Title: Chlamydomonas reinhardtii CHLRE_13g583550v5 – Chloroplast vesicle-inducing protein in plastids 1

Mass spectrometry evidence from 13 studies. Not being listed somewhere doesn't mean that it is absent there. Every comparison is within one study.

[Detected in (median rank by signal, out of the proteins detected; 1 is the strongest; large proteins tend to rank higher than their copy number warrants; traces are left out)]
- cultured cells	rank 340 of 2600 (11 studies, middle half 160 to 480)

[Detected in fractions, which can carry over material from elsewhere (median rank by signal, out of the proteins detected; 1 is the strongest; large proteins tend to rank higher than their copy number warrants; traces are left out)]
- cultured cells, thylakoids	rank 290 of 2200 (1 study)

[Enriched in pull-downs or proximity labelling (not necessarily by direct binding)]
- uL5c-HA pull-down vs untagged control, both after 15 min at 40 °C [anti-HA pull-downs of plastid ribosomes (uL5c-HA) from Chlamydomonas reinhardtii CC-1690 cells vs anti-HA pull-downs from Chlamydomonas reinhardtii CC-1690 cells without HA-tagged protein]: 4-fold (n=3)
- uL5c-HA pull-down vs untagged control, both after 180 min at 40 °C [anti-HA pull-downs of plastid ribosomes (uL5c-HA) from Chlamydomonas reinhardtii CC-1690 cells vs anti-HA pull-downs from Chlamydomonas reinhardtii CC-1690 cells without HA-tagged protein]: 19-fold (n=3)

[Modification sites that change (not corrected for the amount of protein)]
- S240 phosphorylation (CHLRE_13g583550v5): PetD ΔN vs wild type [Chlamydomonas reinhardtii cells]: 2.7-fold lower (n=4)